== Homo sapiens ALG3 (Dol-P-Man:Man(5)GlcNAc(2)-PP-Dol alpha-1,3-mannosyltransferase) ==

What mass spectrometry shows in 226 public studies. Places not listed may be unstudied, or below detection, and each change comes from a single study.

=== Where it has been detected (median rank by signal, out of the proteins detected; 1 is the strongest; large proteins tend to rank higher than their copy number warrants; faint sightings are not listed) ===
glioma stem cells; rank 950 of 7000 (1 study)
HMy2.C1R cells; rank 1300 of 7700 (1 study)
IMR-90 cells; rank 1700 of 7500 (1 study)
patient-derived tumoroids; rank 1700 of 6600 (1 study)
KM12 cells; rank 1900 of 6700 (1 study)
T-REx-293 cells; rank 2300 of 8900 (1 study)
Calu-3 cells (Homo sapiens with Severe acute respiratory syndrome coronavirus 2); rank 2200 of 7400 (3 studies, 990 to 3600)
OCI-AML2 cells; rank 1800 of 4400 (1 study)
HT-29 cells; rank 2700 of 9100 (3 studies, 1300 to 3300)
colorectal cancer organoids; rank 2400 of 6400 (1 study)
iPSC-derived retinal pigment epithelium; rank 2600 of 7600 (1 study)
Calu-3 cells; rank 2800 of 7400 (2 studies, 2200 to 3400)
SW480 cells; rank 3000 of 8500 (3 studies, 2900 to 3700)
CD4+ T cells; rank 2900 of 7700 (1 study)
exocrine pancreas; rank 2500 of 5800 (2 studies, 2200 to 2800)
HL-60 cells; rank 2500 of 5700 (1 study)
NUGC-4 cells; rank 1600 of 2300 (1 study)
BE(2)-C cells; rank 3000 of 7400 (1 study)
U2OS cells; rank 3500 of 9300 (2 studies, 3400 to 3500)
PC-3 cells; rank 3000 of 6900 (3 studies, 1000 to 4800)
OCI-AML3 cells; rank 2400 of 4200 (2 studies, 1900 to 2800)
SK-MEL-2 cells; rank 3300 of 8000 (1 study)
jejunal enteroids; rank 3000 of 6700 (1 study)
blood neutrophils; rank 2200 of 3400 (2 studies, 1600 to 2800)
MV4-11 cells; rank 3300 of 7000 (4 studies, 1600 to 4200)
MEG-01 cells; rank 3300 of 7300 (2 studies, 1900 to 4800)
AML cells; rank 3100 of 6000 (1 study)
HepG2 cells; rank 3600 of 8200 (7 studies, 2900 to 4500)
H441 cells; rank 3500 of 7700 (2 studies, 2400 to 4600)
HT-1080 cells; rank 3700 of 8500 (2 studies)
MFM223 and MDA-MB-231 cells; rank 3300 of 6900 (1 study)
MM1 cells; rank 3100 of 5900 (3 studies, 2600 to 3300)
iPSC-derived neurons; rank 3500 of 7600 (2 studies, 2100 to 5000)
SW1463 cells; rank 3800 of 8600 (1 study)
HPAF-II cells; rank 2900 of 4900 (1 study)
T47D cells; rank 3100 of 5700 (4 studies, 1700 to 4800)
Jurkat cells; rank 3600 of 7500 (7 studies, 2200 to 4900)
K562 cells; rank 3400 of 6700 (8 studies, middle half 2900 to 4000)
DU145 cells; rank 3300 of 6200 (2 studies, 3100 to 3500)
hepatic stellate cells; rank 3400 of 6400 (1 study)
OVSAHO cells; rank 3000 of 5000 (1 study)
MIA PaCa-2 cells; rank 3500 of 6800 (3 studies, 3000 to 4100)
hepatocytes; rank 2900 of 4800 (4 studies, 2100 to 3300)
liver; rank 3100 of 5300 (5 studies, 2300 to 3400)
THP-1 cells; rank 3400 of 6200 (2 studies, 3200 to 3500)
LNCaP AI cells; rank 3500 of 6700 (1 study)
dermal fibroblasts; rank 3700 of 7500 (2 studies, 3700 to 3800)
GAMG cells; rank 3600 of 7000 (2 studies, 3600 to 3700)
SK-N-BE(2) cells; rank 3800 of 7600 (1 study)
iPSC-derived macrophages; rank 3500 of 6400 (2 studies, 2600 to 4400)
pancreatic islets; rank 3700 of 6900 (1 study)
SK-MEL-147 cells; rank 4000 of 8000 (1 study)
MCF10A cells; rank 4100 of 8300 (2 studies, 3600 to 4500)
LGG275 astrocytoma cells; rank 3300 of 5300 (1 study)
LNCaP cells; rank 3600 of 6300 (3 studies, 2200 to 4100)
HEK293 cells; rank 3900 of 7500 (13 studies, middle half 3500 to 4600)
NB1 cells; rank 4100 of 8300 (2 studies, 3700 to 4600)
cultured cancer cells; rank 4100 of 8300 (1 study)
microglia; rank 3900 of 7200 (1 study)
intestinal organoid monolayers (Homo sapiens with microbial community); rank 3600 of 6300 (1 study)
jejunal enterocytes; rank 3600 of 6200 (1 study)
liver spheroids; rank 3500 of 5900 (1 study)
liver sinusoidal endothelial cells; rank 3800 of 6800 (1 study)
KM12SM cells; rank 3700 of 6700 (1 study)
Flp-In T-REx 293 cells; rank 4200 of 8300 (1 study)
PSN1 cells; rank 4300 of 8900 (1 study)
synovial membrane; rank 3800 of 7000 (1 study)
breast; rank 3900 of 7300 (1 study)
trophectoderm-like cells; rank 4300 of 8600 (1 study)
THP-1 macrophages; rank 3500 of 5500 (1 study)
Capan-2 cells; rank 3300 of 4900 (1 study)
jejunal mucosa; rank 3800 of 6400 (1 study)
CaOV3 cells; rank 3400 of 5000 (1 study)
Caco-2 cells (Homo sapiens with Severe acute respiratory syndrome coronavirus 2); rank 4100 of 7400 (1 study)
H1299 cells; rank 4200 of 7500 (2 studies, 3700 to 4600)
Caco-2 cells; rank 4100 of 7400 (1 study)
thoracic aorta; rank 4000 of 6800 (1 study)
placenta barrier model; rank 4000 of 7000 (1 study)
KM12C cells; rank 4000 of 6800 (1 study)
ME-1 cells; rank 3700 of 5800 (1 study)
PANC-1 cells; rank 4100 of 7200 (2 studies, 3500 to 4800)
naive T cells; rank 3600 of 5400 (1 study)
cholangiocytes; rank 4200 of 7500 (1 study)
cultured adipocytes; rank 3800 of 6000 (1 study)
SW620 cells; rank 4000 of 6700 (2 studies, 3500 to 4600)
A673 cells; rank 3800 of 5900 (2 studies, 3600 to 4000)
RKO cells; rank 4300 of 7300 (2 studies, 3900 to 4700)
MDA-MB-231 cells; rank 4800 of 9300 (3 studies, 2300 to 6400)
A375 cells; rank 4500 of 8000 (2 studies, 3900 to 5100)
osteosarcoma cells; rank 4200 of 7100 (1 study)
A431 cells; rank 4500 of 7900 (1 study)
gastric cancer cell lines; rank 4400 of 7500 (1 study)
Huh7 cells; rank 4400 of 7500 (4 studies, 2400 to 6400)
bone marrow mesenchymal stem cells; rank 4300 of 7100 (1 study)
SU.86.86 cells; rank 4500 of 7900 (1 study)
HAP1 cells; rank 4300 of 7000 (5 studies, 3200 to 5000)
prostate cancer organoids; rank 4300 of 7100 (1 study)
organotypic epidermis; rank 4200 of 6700 (1 study)
SH-SY5Y cells; rank 4600 of 8000 (4 studies, 3800 to 5200)
blood outgrowth endothelial cells; rank 4700 of 8300 (1 study)
22Rv1 cells; rank 4400 of 7000 (2 studies, 3700 to 5000)
U-87 MG cells; rank 4700 of 7900 (2 studies, 4500 to 4800)
HEK293T cells; rank 4500 of 7400 (7 studies, 3900 to 4900)
LS1034 cells; rank 4700 of 7900 (1 study)
fibroblasts; rank 4600 of 7600 (1 study)
U937 cells; rank 4500 of 7300 (1 study)
Kasumi-1 cells; rank 4100 of 5900 (1 study)
osteoblasts; rank 4500 of 7100 (1 study)
peripheral blood mononuclear cells; rank 4300 of 6600 (1 study)
ML-2 cells; rank 4100 of 5800 (1 study)
MCF-7 cells; rank 4700 of 7600 (5 studies, 2800 to 5700)
BLM cells; rank 4700 of 7700 (1 study)
SW1990 cells; rank 4500 of 7000 (1 study)
SKM-1 cells; rank 4200 of 6000 (1 study)
A549 cells; rank 4900 of 8200 (4 studies, 4200 to 5500)
liver metastasis; rank 4500 of 7000 (1 study)
leukemic stem/progenitor cells; rank 4800 of 7800 (1 study)
HaCaT cells; rank 5200 of 9000 (2 studies, 4900 to 5500)
HUVEC; rank 5200 of 8900 (2 studies, 4600 to 5800)
HCT116 cells; rank 5000 of 8300 (1 study)
KYSE-270 cells; rank 5100 of 8300 (1 study)
D283 Med cells; rank 5500 of 9600 (1 study)
N/TERT-1 keratinocytes; rank 4700 of 6900 (1 study)
embryonic stem cells; rank 4800 of 7100 (2 studies, 4600 to 4900)
mobilized peripheral blood CD34+ cells; rank 5200 of 8300 (1 study)
articular chondrocytes; rank 4900 of 7200 (1 study)
liver endothelial cells; rank 5300 of 8400 (1 study)
giant cell tumor of bone cells; rank 4900 of 7000 (1 study)
TT cells; rank 5300 of 8100 (1 study)
WM239A cells; rank 5000 of 7200 (1 study)
SK-MEL-28 cells; rank 6200 of 11000 (1 study)
induced pluripotent stem cells; rank 5300 of 7900 (5 studies, 1200 to 5600)
lung endothelial cells; rank 5500 of 8500 (1 study)
Huh7 cells (Homo sapiens with Severe acute respiratory syndrome coronavirus 2); rank 5200 of 7600 (1 study)
aortic endothelial cells; rank 5600 of 8600 (1 study)
iPSC-derived cardiomyocytes; rank 6400 of 11000 (1 study)
endothelial colony forming cells; rank 5500 of 8300 (1 study)
brain endothelial cells; rank 5600 of 8500 (1 study)
kidney endothelial cells; rank 5700 of 8500 (1 study)
cardiac endothelial cells; rank 5700 of 8400 (1 study)
iPSC-derived neural cells; rank 5700 of 8300 (1 study)
foreskin fibroblasts; rank 6000 of 9000 (1 study)
lymphoma cell lines; rank 6200 of 9100 (1 study)

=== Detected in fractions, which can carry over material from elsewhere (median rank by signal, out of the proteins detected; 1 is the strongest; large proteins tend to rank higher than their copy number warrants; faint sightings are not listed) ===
IMR-90 cells, insoluble fraction; rank 550 of 7300 (1 study)
IMR-90 cells, soluble fraction; rank 890 of 7100 (1 study)
HEK293 cells, mitochondria; rank 1100 of 7000 (2 studies, 1000 to 1200)
MM.1S cells, cell surface; rank 800 of 2900 (1 study)
Kelly cells, plasma membrane; rank 900 of 3400 (1 study)
neuroblastoma xenograft, plasma membrane; rank 1300 of 4500 (1 study)

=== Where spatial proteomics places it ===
endoplasmic reticulum; MRC-5 cells, liver, SGBS adipocytes
endoplasmic reticulum, including peroxisome; HCC827 cells, NCI-H322 cells, U251 cells

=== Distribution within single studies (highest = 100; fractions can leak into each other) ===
HCC1569 cells 100, HCC70 cells 99, SK-BR-3 cells 99, HCC1937 cells 77, down to HCC1187 cells 40
T47D cells 100, SUM149PT cells 75, CAL-51 cells 73, HCC1419 cells 64, down to HCC38 cells 30
hepatocytes 100, Kupffer cells 45, hepatic stellate cells 30, liver sinusoidal endothelial cells 22
HL-60 cells 100, MM1 cells 60, ME-1 cells 42, ML-2 cells 33, down to MV4-11 cells 10
CAL-33 cells 100, SK-N-AS cells 77, Jurkat cells 68, HEK293T cells 29
SK-MEL-2 cells 100, K562 cells 85, Jurkat cells 75, SK-MEL-147 cells 65, down to NCI-H2030 cells 8
fractions of neural stem cells: nucleus 100, whole 49, cytosol 29
NOMO-1 cells 100, MOLM-16 cells 31, K562 cells 22
fractions of HEK293T cells: REEP5-positive ER membrane vesicles 100, microsomes 10, whole 5
fractions of MDA-MB-231 cells: motile vesicles 100, large extracellular vesicles 51, blebbisomes 42, small extracellular vesicles 2

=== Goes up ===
6 Gy irradiation (48 h) vs untreated, in PBRM1 knockout cells [human 1BR3-hTERT immortalized fibroblasts]: 1.6x (n=2)
riboflavin-deficient vs 1 µM riboflavin medium, 144 h [human A375 melanoma cells]: 1.6x (n=5)
adrenocortical tumour vs normal adrenal tissue [adrenal gland tissue from children]: 1.7x (n=32)
adipogenic differentiation (14 days) vs undifferentiated [human bone marrow-derived mesenchymal stromal cells expanded in culture]: 3.3x (n=5)
triple-negative breast tumor vs matched adjacent non-tumor tissue [surgically resected breast tissue from patients with triple-negative breast cancer]: 1.9x (n=9)
ancestral SARS-CoV-2 (3 days) vs not infected [human Calu-3 lung adenocarcinoma cells]: 1.4x (n=3)
Torin plus ATR inhibitor vs Torin alone [cultured human cells (FamC set)]: 1.4x (n=4)
rosiglitazone vs solvent control [adipocytes differentiated in culture from stromal vascular fraction cells of human subcutaneous adipose tissue]: 1.5x (n=7)
embryoid body differentiation vs undifferentiated stem cells [embryoid bodies differentiated from human HS980 embryonic stem cells vs human HS980 embryonic stem cells]: 1.4x (n=3)
indisulam (24 h) vs DMSO [human HCT116 cells]: 1.6x (n=6)
miR-940 overexpression vs control pre-miR transfection [human HT-1080 fibrosarcoma cells]: 1.5x (n=4)
Inflachromene (5 days) vs untreated [proliferative early-passage human IMR90 lung fibroblasts]: 1.6x (n=3)
day 1 vs day 0 of neuronal differentiation [H9 human embryonic stem cells differentiating into induced neurons by NGN2 induction]: 1.9x (n=2)
day 2 vs day 0 of neuronal differentiation [H9 human embryonic stem cells differentiating into induced neurons by NGN2 induction]: 1.7x (n=2)
day 4 vs day 0 of neuronal differentiation [H9 human embryonic stem cells differentiating into induced neurons by NGN2 induction]: 1.5x (n=2)
day 6 vs day 0 of neuronal differentiation [H9 human embryonic stem cells differentiating into induced neurons by NGN2 induction]: 1.3x (n=2); this study has 3 more such comparisons
iPSC 201B7 vs parental dermal fibroblasts [human induced pluripotent stem cells 201B7 vs human dermal fibroblasts HDF1388 in culture]: 4x (n=3)
day 7 of neuronal differentiation vs undifferentiated iPSCs [human KOLF2.1J iPSCs differentiated into neurons in culture]: 1.6x (n=5)
compound T (48 h) vs DMSO [human LNCaP cells]: 2.2x (n=3)
lung tumor vs normal tumor-adjacent tissue [lung tissue of non-small cell lung cancer patients]: 1.6x (n=25)
COX4I1 sgRNA vs control sgRNA [mitochondria isolated from human MOLM-13 Cas9-expressing leukemia cells]: 1.3x (n=3)
EZH2 inhibitor vs DMSO [human OCI-Ly18 diffuse large B cell lymphoma cells]: 1.7x (n=4)
DOT1L inhibitor plus EZH2 inhibitor vs DMSO [human OCI-Ly18 diffuse large B cell lymphoma cells]: 2x (n=4)
PMA-differentiated M0 macrophages vs undifferentiated THP-1 monocytes [PMA-differentiated human THP-1 macrophages vs human THP-1 cells]: 1.6x (n=3)

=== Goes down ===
ancestral SARS-CoV-2 (7 days) vs UV-inactivated ancestral virus [human Calu-3 lung adenocarcinoma cells]: 1.4x (n=3)
ancestral SARS-CoV-2 (7 days) vs not infected [human Calu-3 lung adenocarcinoma cells]: 1.3x (n=3)
sodium butyrate plus IL-5 (5 days) vs undifferentiated [human HL-60 clone 15 cells]: 2.5x (n=4)
day 28 of neuronal differentiation vs undifferentiated iPSCs [human KOLF2.1J iPSCs differentiated into neurons in culture]: 2x (n=5)
day 15 of differentiation vs day 0, wild type [human LUHMES cells differentiated towards neurons in culture]: 3x (n=3)
transformed M1B26 cells vs MCF10A cells [FACS-sorted green-labelled human M1B26 cells (transformed MCF10A derivative) vs FACS-sorted red-labelled human MCF10A breast epithelial cells]: 1.6x (n=5)
5 uM brequinar (24 h) vs DMSO [human PaTu-8988T pancreatic cancer cells]: 2.2x (n=3)
12 h after enzymatic dissociation vs undissociated monolayer [human induced pluripotent stem cell-derived retinal pigment epithelium monolayers]: 1.3x (n=3)
10 µM TBBPA vs DMSO (8 days) [in vitro differentiated human SGBS adipocytes]: 2.7x (n=4)
10 µM TCBPA vs DMSO (8 days) [in vitro differentiated human SGBS adipocytes]: 2.2x (n=4)
temozolomide for 3 days vs untreated [human U251 glioblastoma cells under continuous temozolomide treatment]: 1.8x (n=5)
temozolomide for 6 days vs untreated [human U251 glioblastoma cells under continuous temozolomide treatment]: 4x (n=5)
temozolomide for 10 days vs untreated [human U251 glioblastoma cells under continuous temozolomide treatment]: 2.6x (n=5)
H2O2 (60 min) vs untreated [chromatin fraction of human U2OS cells]: quantified only in untreated (n=4)

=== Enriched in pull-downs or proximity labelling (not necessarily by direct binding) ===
TXNDC15-GFP pull-down vs control IP [GFP pull-downs from human cultured epithelial cells]: quantified only in TXNDC15-GFP IP (n=2)
x-alk-IAA probe with UV vs DMSO vehicle [neutravidin pull-downs of clicked probe-labeled proteins from human epithelial cancer cells]: quantified only in x-alk-IAA UV (n=4)
SLC6A8 wild-type pull-down vs GFP alone [Strep-Tactin pull-downs from human HEK293 Jump-In cells expressing Strep-HA tagged bait]: quantified only in SLC6A8 WT (n=2)
FAM134B BiCAP pull-down vs control vector pull-down [anti-GFP BiCAP pull-downs from human HEK293T cells co-expressing V1 and V2 constructs]: quantified only in FAM134B (n=3)
FAM134B BiCAP pull-down vs control vector pull-down, both with Torin 1 [anti-GFP BiCAP pull-downs from human HEK293T cells co-expressing V1 and V2 constructs]: quantified only in FAM134B Torin (n=3)
EMC1-myc (Bpa variants) pull-down vs empty vector control [anti-myc pull-downs from human HEK293T cells]: quantified only in EMC1-myc Bpa (n=4)
TurboID-TMEM120A vs TurboID-NES [streptavidin pull-downs from ER membrane fractions of human HEK293T cells treated with oleic acid]: 9.8x (n=3)
PRICKLE2 miniTurboID vs miniTurboID alone [streptavidin pull-downs of biotinylated proteins from human HEK293 T-REx cells expressing miniTurboID-V5]: 4.7x (n=5)
PRICKLE3 miniTurboID vs miniTurboID alone [streptavidin pull-downs of biotinylated proteins from human HEK293 T-REx cells expressing miniTurboID-V5]: 5.4x (n=5)
673A-MA probe pull-down vs DMSO no-probe control [streptavidin pull-downs from human cells with doxycycline-induced NRAS Q61R expression after 14 days of senescence induction]: 9.5x (n=4)
probe 12 pull-down vs DMSO [streptavidin pull-downs from human RAMOS cells labelled in cells with an alkyne probe]: quantified only in acrylamide probe 12 (n=3)
endocytosed biotinylated capture vs control capture, normoxia [streptavidin pull-downs from human U87MG glioma cells]: 3.4x (n=3)
endocytosed biotinylated capture vs control capture, hypoxia [streptavidin pull-downs from human U87MG glioma cells]: quantified only in Endocytosed hypoxia (n=3)
Cav-1 pull-down vs IgG isotype control pull-down [anti-Cav-1 pull-downs from human XG-21 myeloma cells vs anti-IgG isotype control pull-downs from human XG-21 myeloma cells]: quantified only in Cav-1 IP (n=5)

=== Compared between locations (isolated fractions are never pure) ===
hepatic stellate cells vs hepatocytes [Homo sapiens]: 3x lower (n=3)
liver sinusoidal endothelial cells vs hepatocytes [Homo sapiens]: 4.4x lower (n=3)
MoVes vs small EVs [extracellular vesicles from human MDA-MB-231 breast cancer cells]: 45x higher (n=3)
nucleus vs whole cell input [human neural stem cells]: 1.7x higher (n=4)
nucleus vs cytosol [human neural stem cells]: 2.6x higher (n=4)
islets vs exocrine tissue, non-pregnant [Homo sapiens]: 1.9x lower (n=6)

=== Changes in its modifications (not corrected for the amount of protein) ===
S11 phosphorylation (Q92685): MRTX1257 (24 h) vs DMSO [human NCI-H358 lung cancer cells]: 1.3x lower (n=4)
S11 phosphorylation (Q92685): cisplatin for 24 h vs untreated, V5 control cells [human OVCAR5 ovarian cancer cells]: 8.4x higher (n=4)
S11 phosphorylation (Q92685): copanlisib (24 h) vs vehicle control (24 h) [human pancreatic ductal adenocarcinoma cells]: 1.9x lower (n=3)
S11 phosphorylation (Q92685): copanlisib plus subasumstat (24 h) vs vehicle control (24 h) [human pancreatic ductal adenocarcinoma cells]: 1.7x lower (n=3)
S11 phosphorylation (Q92685): USP7 inhibitor (2 h) vs untreated [human retinal pigment epithelial cells]: 1.5x lower (n=3)
S11 phosphorylation (Q92685): SCF (8 min) vs untreated [human skin-derived mast cells cultured from skin]: quantified only in SCF 8 min (n=3)
S11 phosphorylation (Q92685): SCF (30 min) vs untreated [human skin-derived mast cells cultured from skin]: quantified only in SCF 30 min (n=3)
S11 phosphorylation (Q92685): SCF (8 min) vs untreated [human skin-derived mast cells cultured from foreskin tissue]: quantified only in SCF 8 min (n=3)
S11 phosphorylation (Q92685): SCF (30 min) vs untreated [human skin-derived mast cells cultured from foreskin tissue]: quantified only in SCF 30 min (n=3)
S11 phosphorylation (Q92685): LB-100 (4 µM, 12 h) vs untreated [human SW-480 colorectal adenocarcinoma cells]: 4.2x higher (n=4)
S11 phosphorylation (Q92685): MRTX1257 (24 h) vs DMSO [human SW837 colorectal cancer cells]: 1.6x lower (n=4)
S13 phosphorylation (Q92685): hypoxia and glucose deprivation vs normoxia and glucose-replete [human 5637 bladder cancer cells]: 1.7x lower (n=3)
S13 phosphorylation (Q92685): MRTX1257 (24 h) vs DMSO [human NCI-H358 lung cancer cells]: 1.4x lower (n=4)
S13 phosphorylation (Q92685): 10% serum (10 min) vs untreated [human HaCaT cells]: 2.6x higher (n=4)
S13 phosphorylation (Q92685): glucagon vs vehicle [human hepatocellular carcinoma cells, phosphopeptide-enriched]: quantified only in glucagon (n=4)
S13 phosphorylation (Q92685): monkeypox virus infection (12 h) vs mock [human foreskin fibroblast HFF-1 cells]: 2.2x higher (n=5)
S13 phosphorylation (Q92685): monkeypox virus infection (24 h) vs mock [human foreskin fibroblast HFF-1 cells]: 1.9x higher (n=5)
S13 phosphorylation (Q92685): calcium ionophore-derived EVs (30 min) vs PBS [human HMEC-1 microvascular endothelial cells]: 2.6x higher (n=3)
S13 phosphorylation (Q92685): activation for 6 h vs unstimulated [human Jurkat T cells]: 1.7x higher (n=3)
S13 phosphorylation (Q92685): activation for 18 h vs unstimulated [human Jurkat T cells]: 1.5x higher (n=3)
S13 phosphorylation (Q92685): copanlisib (24 h) vs vehicle control (24 h) [human pancreatic ductal adenocarcinoma cells]: 1.8x lower (n=3)
S13 phosphorylation (Q92685): copanlisib plus subasumstat (24 h) vs vehicle control (24 h) [human pancreatic ductal adenocarcinoma cells]: 1.7x lower (n=3)
S13 phosphorylation (Q92685): USP7 inhibitor (2 h) vs untreated [human retinal pigment epithelial cells]: 1.7x lower (n=3)
S13 phosphorylation (Q92685): USP7 inhibitor (4 h) vs untreated [human retinal pigment epithelial cells]: 1.6x lower (n=2)
S13 phosphorylation (Q92685): okadaic acid vs untreated [human retinal pigment epithelial cells]: 1.4x lower (n=3)
S13 phosphorylation (Q92685): kinase-dead DYRK1A(K188R)-SFB vs wild-type DYRK1A-SFB overexpression [human RPE-1 retinal pigment epithelial cells]: 1.6x lower (n=4)
S13 phosphorylation (Q92685): SCF (8 min) vs untreated [human skin-derived mast cells cultured from skin]: 2.6x higher (n=3)
S13 phosphorylation (Q92685): SCF (30 min) vs untreated [human skin-derived mast cells cultured from skin]: 3.5x higher (n=3)
S13 phosphorylation (Q92685): SCF (8 min) vs untreated [human skin-derived mast cells cultured from foreskin tissue]: 3.9x higher (n=3)
S13 phosphorylation (Q92685): SCF (30 min) vs untreated [human skin-derived mast cells cultured from foreskin tissue]: 3.5x higher (n=3)
S13 phosphorylation (Q92685): MRTX1257 (24 h) vs DMSO [human SW837 colorectal cancer cells]: 1.6x lower (n=4)
S13 phosphorylation (Q92685): 10 µM L41 (72 h) vs untreated [human U251 glioblastoma cells]: 2.4x lower (n=4)